## B0361.3 (Uncharacterized protein B0361.3) in Caenorhabditis elegans

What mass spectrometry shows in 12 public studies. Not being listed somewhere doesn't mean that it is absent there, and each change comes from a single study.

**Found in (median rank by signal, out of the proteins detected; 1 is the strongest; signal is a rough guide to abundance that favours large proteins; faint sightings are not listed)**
- whole animal; rank 1500 of 5200 (2 studies, 580 to 2300)
- young adult; rank 1900 of 5200 (2 studies)
- L4 larva; rank 2200 of 6000 (1 study)
- larva; rank 2000 of 3300 (1 study)
- whole organism; rank 2900 of 4900 (2 studies, 2500 to 3300)
- whole body; rank 3500 of 5300 (3 studies, 3400 to 3900)

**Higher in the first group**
- added Sip1 vs no added chaperone — insoluble fraction of lysate from non-synchronized hsp-17 deletion Caenorhabditis elegans heated at 37 °C — 4.9× (n=4)

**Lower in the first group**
- daf-2(e1370) vs wild type, both at day 15 of adulthood — whole adult C. elegans worms — 3.8× (n=4)

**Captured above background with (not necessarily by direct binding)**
- Sip1 pull-down vs pre-immune serum control, at 20 °C — antiserum co-immunoprecipitations from lysate of mixed-stage Caenorhabditis elegans worms — 2.1× (n=3)